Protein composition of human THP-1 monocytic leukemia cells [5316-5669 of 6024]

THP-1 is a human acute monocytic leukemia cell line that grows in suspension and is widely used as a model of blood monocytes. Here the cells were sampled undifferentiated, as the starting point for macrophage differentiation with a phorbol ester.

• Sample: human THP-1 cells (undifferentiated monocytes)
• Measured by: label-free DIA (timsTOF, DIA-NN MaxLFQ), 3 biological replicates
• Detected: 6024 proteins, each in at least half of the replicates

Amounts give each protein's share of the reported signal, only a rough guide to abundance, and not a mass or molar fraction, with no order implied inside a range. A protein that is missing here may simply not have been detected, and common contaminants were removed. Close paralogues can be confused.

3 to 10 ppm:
• AAR2 (Protein AAR2 homolog) [Q9Y312]
• ABHD13 (Protein ABHD13) [Q7L211]
• ABITRAM (Protein Abitram) [Q9NX38]
• ACBD5 (Acyl-CoA-binding domain-containing protein 5) [Q5T8D3]
• ACTR1B (Beta-centractin) [P42025]
• ADPRH (ADP-ribosylhydrolase ARH1) [P54922]
• AGO3 (Protein argonaute-3) [Q9H9G7]
• AKAP13 (A-kinase anchor protein 13) [Q12802]
• AKAP7 (A-kinase anchor protein 7 isoform gamma) [Q9P0M2]
• AMACR (Alpha-methylacyl-CoA racemase) [Q9UHK6]
• ANAPC16 (Anaphase-promoting complex subunit 16) [Q96DE5]
• APBA3 (Amyloid-beta A4 precursor protein-binding family A member 3) [O96018]
• ARL14EP (ARL14 effector protein) [Q8N8R7]
• ARSA (Arylsulfatase A) [P15289]
• ASMTL (Probable bifunctional dTTP/UTP pyrophosphatase/methyltransferase protein) [O95671]
• ATF6 (Cyclic AMP-dependent transcription factor ATF-6 alpha) [P18850]
• ATF7 (Cyclic AMP-dependent transcription factor ATF-7) [P17544]
• ATG101 (Autophagy-related protein 101) [Q9BSB4]
• ATG2A (Autophagy-related protein 2 homolog A) [Q2TAZ0]
• ATP13A3 (Polyamine-transporting ATPase 13A3) [Q9H7F0]
• BCAP29 (B-cell receptor-associated protein 29) [Q9UHQ4]
• BCKDK (Branched-chain alpha-ketoacid dehydrogenase kinase) [O14874]
• BCR (Breakpoint cluster region protein) [P11274]
• BLOC1S2 (Biogenesis of lysosome-related organelles complex 1 subunit 2) [Q6QNY1]
• BMP2K (BMP-2-inducible protein kinase) [Q9NSY1]
• BOLA3 (BolA-like protein 3) [Q53S33]
• BRD9 (Bromodomain-containing protein 9) [Q9H8M2]
• C17orf75 (Protein Njmu-R1) [Q9HAS0]
• C5orf24 (UPF0461 protein C5orf24) [Q7Z6I8]
• C6orf47 (Uncharacterized protein C6orf47) [O95873]
• CACUL1 (CDK2-associated and cullin domain-containing protein 1) [Q86Y37]
• CAMK2G (Calcium/calmodulin-dependent protein kinase type II subunit gamma) [Q13555]
• CAMSAP1 (Calmodulin-regulated spectrin-associated protein 1) [Q5T5Y3]
• CARD19 (Caspase recruitment domain-containing protein 19) [Q96LW7]
• CASC3 (Protein CASC3) [O15234]
• CCDC50 (Coiled-coil domain-containing protein 50) [Q8IVM0]
• CCP110 (Centriolar coiled-coil protein of 110 kDa) [O43303]
• CD300LF (CMRF35-like molecule 1) [Q8TDQ1]
• CD302 (CD302 antigen) [Q8IX05]
• CD55 (Complement decay-accelerating factor) [P08174]
• CDCA3 (Cell division cycle-associated protein 3) [Q99618]
• CDK5RAP1 (Mitochondrial tRNA methylthiotransferase CDK5RAP1) [Q96SZ6]
• CEP131 (Centrosomal protein of 131 kDa) [Q9UPN4]
• CEP250 (Centrosome-associated protein CEP250) [Q9BV73]
• CES2 (Cocaine esterase) [O00748]
• CHAC2 (Glutathione-specific gamma-glutamylcyclotransferase 2) [Q8WUX2]
• CHCHD7 (Coiled-coil-helix-coiled-coil-helix domain-containing protein 7) [Q9BUK0]
• CHD7 (Chromodomain-helicase-DNA-binding protein 7) [Q9P2D1]
• CHM (Rab proteins geranylgeranyltransferase component A 1) [P24386]
• CIAO3 (Cytosolic iron-sulfur assembly component 3) [Q9H6Q4]
• CLASRP (CLK4-associating serine/arginine rich protein) [Q8N2M8]
• CLK3 (Dual specificity protein kinase CLK3) [P49761]
• CNTRL (Centriolin) [Q7Z7A1]
• COL1A2 (Collagen alpha-2(I) chain) [P08123]
• COL3A1 (Collagen alpha-1(III) chain) [P02461]
• COX11 (Cytochrome c oxidase assembly protein COX11, mitochondrial) [Q9Y6N1]
• COX15 (Heme A synthase COX15) [Q7KZN9]
• CREBBP (CREB-binding protein) [Q92793]
• CRTC3 (CREB-regulated transcription coactivator 3) [Q6UUV7]
• CTNND1 (Catenin delta-1) [O60716]
• CYB5R4 (Cytochrome b5 reductase 4) [Q7L1T6]
• DAPK3 (Death-associated protein kinase 3) [O43293]
• DCAF10 (DDB1- and CUL4-associated factor 10) [Q5QP82]
• DCAF6 (DDB1- and CUL4-associated factor 6) [Q58WW2]
• DDX60 (Probable ATP-dependent RNA helicase DDX60) [Q8IY21]
• DHDDS (Dehydrodolichyl diphosphate synthase complex subunit DHDDS) [Q86SQ9]
• DIP2A (Disco-interacting protein 2 homolog A) [Q14689]
• DMAC1 (Distal membrane-arm assembly complex protein 1) [Q96GE9]
• DNAJC16 (DnaJ homolog subfamily C member 16) [Q9Y2G8]
• DNMT3A (DNA (cytosine-5)-methyltransferase 3A) [Q9Y6K1]
• DSCC1 (Sister chromatid cohesion protein DCC1) [Q9BVC3]
• DTNBP1 (Dysbindin) [Q96EV8]
• DYRK1A (Dual specificity tyrosine-phosphorylation-regulated kinase 1A) [Q13627]
• EAF1 (ELL-associated factor 1) [Q96JC9]
• EDEM2 (ER degradation-enhancing alpha-mannosidase-like protein 2) [Q9BV94]
• EFCAB14 (EF-hand calcium-binding domain-containing protein 14) [O75071]
• EPC1 (Enhancer of polycomb homolog 1) [Q9H2F5]
• EPG5 (Ectopic P granules protein 5 homolog) [Q9HCE0]
• ESS2 (Splicing factor ESS-2 homolog) [Q96DF8]
• EXD2 (Exonuclease 3'-5' domain-containing protein 2) [Q9NVH0]
• EXO5 (Exonuclease V) [Q9H790]
• F8A1 (40-kDa huntingtin-associated protein) [P23610]
• FAM241A (Uncharacterized protein FAM241A) [Q8N8J7]
• FBXO38 (F-box only protein 38) [Q6PIJ6]
• FBXO9 (F-box only protein 9) [Q9UK97]
• FBXW11 (F-box/WD repeat-containing protein 11) [Q9UKB1]
• FGR (Tyrosine-protein kinase Fgr) [P09769]
• FIG4 (Polyphosphoinositide phosphatase) [Q92562]
• FPGS (Folylpolyglutamate synthase, mitochondrial) [Q05932]
• FRA10AC1 (Protein FRA10AC1) [Q70Z53]
• GDAP1 (Ganglioside-induced differentiation-associated protein 1) [Q8TB36]
• GDPGP1 (GDP-D-glucose phosphorylase 1) [Q6ZNW5]
• GEMIN2 (Gem-associated protein 2) [O14893]
• GINS2 (DNA replication complex GINS protein PSF2) [Q9Y248]
• GLUD2 (Glutamate dehydrogenase 2, mitochondrial) [P49448]
• GNPDA2 (Glucosamine-6-phosphate deaminase 2) [Q8TDQ7]
• GOSR2 (Golgi SNAP receptor complex member 2) [O14653]
• GPN1 (GPN-loop GTPase 1) [Q9HCN4]
• GPR108 (Protein GPR108) [Q9NPR9]
• GRIK3 (Glutamate receptor ionotropic, kainate 3) [Q13003]
• GRK6 (G protein-coupled receptor kinase 6) [P43250]
• GTF2E1 (General transcription factor IIE subunit 1) [P29083]
• GTF2E2 (Transcription initiation factor IIE subunit beta) [P29084]
• GTF2H1 (General transcription factor IIH subunit 1) [P32780]
• GTF3C6 (General transcription factor 3C polypeptide 6) [Q969F1]
• HDDC3 (Guanosine-3',5'-bis(diphosphate) 3'-pyrophosphohydrolase MESH1) [Q8N4P3]
• HDHD3 (Haloacid dehalogenase-like hydrolase domain-containing protein 3) [Q9BSH5]
• HEATR6 (HEAT repeat-containing protein 6) [Q6AI08]
• HECTD4 (Probable E3 ubiquitin-protein ligase HECTD4) [Q9Y4D8]
• HIF1AN (Hypoxia-inducible factor 1-alpha inhibitor) [Q9NWT6]
• HK3 (Hexokinase-3) [P52790]
• HMGN3 (High mobility group nucleosome-binding domain-containing protein 3) [Q15651]
• HOXA13 (Homeobox protein Hox-A13) [P31271]
• HPS3 (BLOC-2 complex member HPS3) [Q969F9]
• IFIT1 (Antiviral innate immune response effector IFIT1) [P09914]
• IFIT2 (Interferon-induced protein with tetratricopeptide repeats 2) [P09913]
• IFIT3 (Interferon-induced protein with tetratricopeptide repeats 3) [O14879]
• IFNGR1 (Interferon gamma receptor 1) [P15260]
• IGFBP2 (Insulin-like growth factor-binding protein 2) [P18065]
• IL10RB (Interleukin-10 receptor subunit beta) [Q08334]
• INO80 (Chromatin-remodeling ATPase INO80) [Q9ULG1]
• INO80E (INO80 complex subunit E) [Q8NBZ0]
• IRF5 (Interferon regulatory factor 5) [Q13568]
• ITGAM (Integrin alpha-M) [P11215]
• ITGB7 (Integrin beta-7) [P26010]
• ITPRIP (Inositol 1,4,5-trisphosphate receptor-interacting protein) [Q8IWB1]
• JAK1 (Tyrosine-protein kinase JAK1) [P23458]
• JAK2 (Tyrosine-protein kinase JAK2) [O60674]
• JUNB (Transcription factor JunB) [P17275]
• JUP (Junction plakoglobin) [P14923]
• KBTBD4 (Kelch repeat and BTB domain-containing protein 4) [Q9NVX7]
• KCTD10 (BTB/POZ domain-containing adapter for CUL3-mediated RhoA degradation protein 3) [Q9H3F6]
• KDELR2 (ER lumen protein-retaining receptor 2) [P33947]
• KDM1B (Lysine-specific histone demethylase 2) [Q8NB78]
• KIF18B (Kinesin-like protein KIF18B) [Q86Y91]
• KLC2 (Kinesin light chain 2) [Q9H0B6]
• KMT2A (Histone-lysine N-methyltransferase 2A) [Q03164]
• KNL1 (Outer kinetochore KNL1 complex subunit KNL1) [Q8NG31]
• KPTN (KICSTOR complex protein kaptin) [Q9Y664]
• LENG1 (Leukocyte receptor cluster member 1) [Q96BZ8]
• LGALS3BP (Galectin-3-binding protein) [Q08380]
• LRGUK (Leucine-rich repeat and guanylate kinase domain-containing protein) [Q96M69]
• LRRC41 (Leucine-rich repeat-containing protein 41) [Q15345]
• LRRC8A (Volume-regulated anion channel subunit LRRC8A) [Q8IWT6]
• MANEA (Glycoprotein endo-alpha-1,2-mannosidase) [Q5SRI9]
• MAP4K2 (Mitogen-activated protein kinase kinase kinase kinase 2) [Q12851]
• MCL1 (Induced myeloid leukemia cell differentiation protein Mcl-1) [Q07820]
• MCM10 (Protein MCM10 homolog) [Q7L590]
• MCRIP2 (MAPK regulated corepressor interacting protein 2) [Q9BUT9]
• MCUR1 (Mitochondrial calcium uniporter regulator 1) [Q96AQ8]
• MED13 (Mediator of RNA polymerase II transcription subunit 13) [Q9UHV7]
• MED21 (Mediator of RNA polymerase II transcription subunit 21) [Q13503]
• MED22 (Mediator of RNA polymerase II transcription subunit 22) [Q15528]
• MED26 (Mediator of RNA polymerase II transcription subunit 26) [O95402]
• MED28 (Mediator of RNA polymerase II transcription subunit 28) [Q9H204]
• MEFV (Pyrin) [O15553]
• METTL17 (Ribosome assembly protein METTL17, mitochondrial) [Q9H7H0]
• METTL26 (Methyltransferase-like 26) [Q96S19]
• MICAL2 ([F-actin]-monooxygenase MICAL2) [O94851]
• MICU1 (Calcium uptake protein 1, mitochondrial) [Q9BPX6]
• MICU2 (Calcium uptake protein 2, mitochondrial) [Q8IYU8]
• MILR1 (Allergin-1) [Q7Z6M3]
• MIS18A (Protein Mis18-alpha) [Q9NYP9]
• MPP2 (MAGUK p55 subfamily member 2) [Q14168]
• MRFAP1 (MORF4 family-associated protein 1) [Q9Y605]
• MRGBP (MRG/MORF4L-binding protein) [Q9NV56]
• MTARC2 (Mitochondrial amidoxime reducing component 2) [Q969Z3]
• MTMR10 (Myotubularin-related protein 10) [Q9NXD2]
• MTRF1L (Peptide chain release factor 1-like, mitochondrial) [Q9UGC7]
• MTX3 (Metaxin-3) [Q5HYI7]
• MYL9 (Myosin regulatory light polypeptide 9) [P24844]
• MYO5A (Unconventional myosin-Va) [Q9Y4I1]
• MYSM1 (Deubiquitinase MYSM1) [Q5VVJ2]
• NABP2 (SOSS complex subunit B1) [Q9BQ15]
• NADK (NAD kinase) [O95544]
• NAGLU (Alpha-N-acetylglucosaminidase) [P54802]
• NANP (N-acylneuraminate-9-phosphatase) [Q8TBE9]
• NBEAL2 (Neurobeachin-like protein 2) [Q6ZNJ1]
• NCF1 (Neutrophil cytosol factor 1) [P14598]
• NCOA7 (Nuclear receptor coactivator 7) [Q8NI08]
• NDOR1 (NADPH-dependent diflavin oxidoreductase 1) [Q9UHB4]
• NDUFAF5 (Arginine-hydroxylase NDUFAF5, mitochondrial) [Q5TEU4]
• NFAM1 (NFAT activation molecule 1) [Q8NET5]
• NFATC3 (Nuclear factor of activated T-cells, cytoplasmic 3) [Q12968]
• NFXL1 (NF-X1-type zinc finger protein NFXL1) [Q6ZNB6]
• NOCT (Nocturnin) [Q9UK39]
• NR1H2 (Oxysterols receptor LXR-beta) [P55055]
• NRDE2 (Nuclear exosome regulator NRDE2) [Q9H7Z3]
• NSD2 (Histone-lysine N-methyltransferase NSD2) [O96028]
• NUDT12 (NAD-capped RNA hydrolase NUDT12) [Q9BQG2]
• NUDT18 (8-oxo-dGDP phosphatase NUDT18) [Q6ZVK8]
• OBI1 (ORC ubiquitin ligase 1) [Q5W0B1]
• ORC1 (Origin recognition complex subunit 1) [Q13415]
• OSBPL11 (Oxysterol-binding protein-related protein 11) [Q9BXB4]
• OXNAD1 (Oxidoreductase NAD-binding domain-containing protein 1) [Q96HP4]
• PACS1 (Phosphofurin acidic cluster sorting protein 1) [Q6VY07]
• PAFAH2 (Platelet-activating factor acetylhydrolase 2, cytoplasmic) [Q99487]
• PALM (Paralemmin-1) [O75781]
• PARP2 (Poly [ADP-ribose] polymerase 2) [Q9UGN5]
• PAXIP1 (PAX-interacting protein 1) [Q6ZW49]
• PCGF3 (Polycomb group RING finger protein 3) [Q3KNV8]
• PCGF6 (Polycomb group RING finger protein 6) [Q9BYE7]
• PDE3B (cGMP-inhibited 3',5'-cyclic phosphodiesterase 3B) [Q13370]
• PDP1 ([Pyruvate dehydrogenase [acetyl-transferring]]-phosphatase 1, mitochondrial) [Q9P0J1]
• PEX1 (Peroxisomal ATPase PEX1) [O43933]
• PEX13 (Peroxisomal membrane protein PEX13) [Q92968]
• PFKFB4 (6-phosphofructo-2-kinase/fructose-2,6-bisphosphatase 4) [Q16877]
• PGS1 (CDP-diacylglycerol--glycerol-3-phosphate 3-phosphatidyltransferase, mitochondrial) [Q32NB8]
• PHACTR2 (Phosphatase and actin regulator 2) [O75167]
• PHACTR4 (Phosphatase and actin regulator 4) [Q8IZ21]
• PIGG (GPI ethanolamine phosphate transferase 2, catalytic subunit) [Q5H8A4]
• PIGX (GPI alpha-1,4-mannosyltransferase I, stabilizing subunit) [Q8TBF5]
• PINX1 (PIN2/TERF1-interacting telomerase inhibitor 1) [Q96BK5]
• PIP4P2 (Type 2 phosphatidylinositol 4,5-bisphosphate 4-phosphatase) [Q8N4L2]
• PIP5K1C (Phosphatidylinositol 4-phosphate 5-kinase type-1 gamma) [O60331]
• PLEKHB2 (Pleckstrin homology domain-containing family B member 2) [Q96CS7]
• PLPPR3 (Phospholipid phosphatase-related protein type 3) [Q6T4P5]
• POLB (DNA polymerase beta) [P06746]
• POLE2 (DNA polymerase epsilon subunit 2) [P56282]
• POMK (Protein O-mannose kinase) [Q9H5K3]
• PPP1R11 (E3 ubiquitin-protein ligase PPP1R11) [O60927]
• PPP1R12C (Protein phosphatase 1 regulatory subunit 12C) [Q9BZL4]
• PRAF2 (PRA1 family protein 2) [O60831]
• PRR11 (Proline-rich protein 11) [Q96HE9]
• PSMG3 (Proteasome assembly chaperone 3) [Q9BT73]
• PTGR3 (Prostaglandin reductase 3) [Q8N4Q0]
• PXN (Paxillin) [P49023]
• R3HDM1 (R3H domain-containing protein 1) [Q15032]
• RAB39A (Ras-related protein Rab-39A) [Q14964]
• RAB43 (Ras-related protein Rab-43) [Q86YS6]
• RAD17 (Cell cycle checkpoint protein RAD17) [O75943]
• RAD51 (DNA repair protein RAD51 homolog 1) [Q06609]
• RAD51C (DNA repair protein RAD51 homolog 3) [O43502]
• RAP2A (Ras-related protein Rap-2a) [P10114]
• RAPGEF1 (Rap guanine nucleotide exchange factor 1) [Q13905]
• RASAL2 (Ras GTPase-activating protein nGAP) [Q9UJF2]
• RBM15B (Putative RNA-binding protein 15B) [Q8NDT2]
• RBM45 (RNA-binding protein 45) [Q8IUH3]
• RBMXL1 (RNA binding motif protein, X-linked-like-1) [Q96E39]
• RCN3 (Reticulocalbin-3) [Q96D15]
• RECQL4 (ATP-dependent DNA helicase Q4) [O94761]
• RECQL5 (ATP-dependent DNA helicase Q5) [O94762]
• RFXAP (Regulatory factor X-associated protein) [O00287]
• RINL (Ras and Rab interactor-like protein) [Q6ZS11]
• RNASEH1 (Ribonuclease H1) [O60930]
• RNF123 (E3 ubiquitin-protein ligase RNF123) [Q5XPI4]
• RNF14 (E3 ubiquitin-protein ligase RNF14) [Q9UBS8]
• RNF25 (E3 ubiquitin-protein ligase RNF25) [Q96BH1]
• RNFT1 (E3 ubiquitin-protein ligase RNFT1) [Q5M7Z0]
• RNPC3 (RNA-binding region-containing protein 3) [Q96LT9]
• RPUSD3 (Mitochondrial mRNA pseudouridine synthase RPUSD3) [Q6P087]
• RRP36 (Ribosomal RNA processing protein 36 homolog) [Q96EU6]
• RYBP (RING1 and YY1-binding protein) [Q8N488]
• SAMD9 (Sterile alpha motif domain-containing protein 9) [Q5K651]
• SCMH1 (Polycomb protein SCMH1) [Q96GD3]
• SCRN2 (Secernin-2) [Q96FV2]
• SCYL3 (Protein-associating with the carboxyl-terminal domain of ezrin) [Q8IZE3]
• SDC2 (Syndecan-2) [P34741]
• SELENOF (Selenoprotein F) [O60613]
• SH3PXD2B (SH3 and PX domain-containing protein 2B) [A1X283]
• SHPK (Sedoheptulokinase) [Q9UHJ6]
• SIRT5 (NAD-dependent protein deacylase sirtuin-5, mitochondrial) [Q9NXA8]
• SIRT7 (NAD-dependent protein deacetylase sirtuin-7) [Q9NRC8]
• SKA1 (SKA complex subunit 1) [Q96BD8]
• SKA3 (Spindle and kinetochore-associated protein 3) [Q8IX90]
• SLAIN1 (SLAIN motif-containing protein 1) [Q8ND83]
• SLC12A2 (Solute carrier family 12 member 2) [P55011]
• SLC12A4 (Solute carrier family 12 member 4) [Q9UP95]
• SLC19A1 (Reduced folate transporter) [P41440]
• SLC25A32 (Solute carrier family 25 member 32) [Q9H2D1]
• SLC25A40 (Mitochondrial glutathione transporter SLC25A40) [Q8TBP6]
• SLC25A46 (Mitochondrial outer membrane protein SLC25A46) [Q96AG3]
• SLC35E1 (Solute carrier family 35 member E1) [Q96K37]
• SLC39A6 (Zinc transporter ZIP6) [Q13433]
• SMAD3 (Mothers against decapentaplegic homolog 3) [P84022]
• SMARCAL1 (SWI/SNF-related matrix-associated actin-dependent regulator of chromatin subfamily A-like protein 1) [Q9NZC9]
• SMPD2 (Sphingomyelin phosphodiesterase 2) [O60906]
• SMYD5 (Protein-lysine N-trimethyltransferase SMYD5) [Q6GMV2]
• SNX13 (Sorting nexin-13) [Q9Y5W8]
• SNX14 (Sorting nexin-14) [Q9Y5W7]
• SPARC (SPARC) [P09486]
• SQLE (Squalene monooxygenase) [Q14534]
• SREBF2 (Sterol regulatory element-binding protein 2) [Q12772]
• SS18L2 (SS18-like protein 2) [Q9UHA2]
• STARD3 (StAR-related lipid transfer protein 3) [Q14849]
• STX11 (Syntaxin-11) [O75558]
• SUMF1 (Formylglycine-generating enzyme) [Q8NBK3]
• SURF1 (Surfeit locus protein 1) [Q15526]
• SUV39H1 (Histone-lysine N-methyltransferase SUV39H1) [O43463]
• SVBP (Small vasohibin-binding protein) [Q8N300]
• TADA3 (Transcriptional adapter 3) [O75528]
• TAF5L (TAF5-like RNA polymerase II p300/CBP-associated factor-associated factor 65 kDa subunit 5L) [O75529]
• TANGO2 (Transport and Golgi organization protein 2 homolog) [Q6ICL3]
• TAOK2 (Serine/threonine-protein kinase TAO2) [Q9UL54]
• TAPT1 (Transmembrane anterior posterior transformation protein 1 homolog) [Q6NXT6]
• TBC1D17 (TBC1 domain family member 17) [Q9HA65]
• TBC1D20 (TBC1 domain family member 20) [Q96BZ9]
• TBPL1 (TATA box-binding protein-like 1) [P62380]
• TBXAS1 (Thromboxane-A synthase) [P24557]
• TCF20 (Transcription factor 20) [Q9UGU0]
• TCF25 (Ribosome quality control complex subunit TCF25) [Q9BQ70]
• TENT2 (Poly(A) RNA polymerase GLD2) [Q6PIY7]
• TFPT (TCF3 fusion partner) [P0C1Z6]
• THADA (tRNA (32-2'-O)-methyltransferase regulator THADA) [Q6YHU6]
• THAP11 (THAP domain-containing protein 11) [Q96EK4]
• THEMIS2 (Protein THEMIS2) [Q5TEJ8]
• THSD7A (Thrombospondin type-1 domain-containing protein 7A) [Q9UPZ6]
• TIMM29 (Mitochondrial import inner membrane translocase subunit Tim29) [Q9BSF4]
• TMEM128 (Transmembrane protein 128) [Q5BJH2]
• TMEM165 (Putative divalent cation/proton antiporter TMEM165) [Q9HC07]
• TMEM201 (Transmembrane protein 201) [Q5SNT2]
• TMEM65 (Transmembrane protein 65) [Q6PI78]
• TMEM68 (DGAT1/2-independent enzyme synthesizing storage lipids) [Q96MH6]
• TNRC6B (Trinucleotide repeat-containing gene 6B protein) [Q9UPQ9]
• TPCN1 (Two pore channel protein 1) [Q9ULQ1]
• TPRG1L (Tumor protein p63-regulated gene 1-like protein) [Q5T0D9]
• TRAPPC10 (Trafficking protein particle complex subunit 10) [P48553]
• TRIM59 (Tripartite motif-containing protein 59) [Q8IWR1]
• TRPM7 (Transient receptor potential cation channel subfamily M member 7) [Q96QT4]
• TSC1 (Hamartin) [Q92574]
• TSEN2 (tRNA-splicing endonuclease subunit Sen2) [Q8NCE0]
• TTC19 (Tetratricopeptide repeat protein 19, mitochondrial) [Q6DKK2]
• TTC9C (Tetratricopeptide repeat protein 9C) [Q8N5M4]
• TUBGCP5 (Gamma-tubulin complex component 5) [Q96RT8]
• TUBGCP6 (Gamma-tubulin complex component 6) [Q96RT7]
• TWSG1 (Twisted gastrulation protein homolog 1) [Q9GZX9]
• TXNDC15 (Thioredoxin domain-containing protein 15) [Q96J42]
• TYW5 (tRNA wybutosine-synthesizing protein 5) [A2RUC4]
• UBE2G1 (Ubiquitin-conjugating enzyme E2 G1) [P62253]
• UBE3B (Ubiquitin-protein ligase E3B) [Q7Z3V4]
• UBL7 (Ubiquitin-like protein 7) [Q96S82]
• UBR2 (E3 ubiquitin-protein ligase UBR2) [Q8IWV8]
• UEVLD (Ubiquitin-conjugating enzyme E2 variant 3) [Q8IX04]
• ULK3 (Serine/threonine-protein kinase ULK3) [Q6PHR2]
• UPF3A (Regulator of nonsense transcripts 3A) [Q9H1J1]
• USP32 (Ubiquitin carboxyl-terminal hydrolase 32) [Q8NFA0]
• UXS1 (UDP-glucuronic acid decarboxylase 1) [Q8NBZ7]
• VAMP4 (Vesicle-associated membrane protein 4) [O75379]
• VAV2 (Guanine nucleotide exchange factor VAV2) [P52735]
• VEZF1 (Vascular endothelial zinc finger 1) [Q14119]
• VPS8 (Vacuolar protein sorting-associated protein 8 homolog) [Q8N3P4]
• WDR59 (GATOR2 complex protein WDR59) [Q6PJI9]
• WDR62 (WD repeat-containing protein 62) [O43379]
• WDSUB1 (WD repeat, SAM and U-box domain-containing protein 1) [Q8N9V3]
• XRCC3 (DNA repair protein XRCC3) [O43542]
• XXYLT1 (Xyloside xylosyltransferase 1) [Q8NBI6]
• YOD1 (Ubiquitin thioesterase OTU1) [Q5VVQ6]
• ZBTB11 (Zinc finger and BTB domain-containing protein 11) [O95625]
• ZDHHC5 (Palmitoyltransferase ZDHHC5) [Q9C0B5]
• ZHX2 (Zinc fingers and homeoboxes protein 2) [Q9Y6X8]
• ZKSCAN1 (Zinc finger protein with KRAB and SCAN domains 1) [P17029]
• ZMYND11 (Zinc finger MYND domain-containing protein 11) [Q15326]
• ZNF451 (E3 SUMO-protein ligase ZNF451) [Q9Y4E5]
• ZNF644 (Zinc finger protein 644) [Q9H582]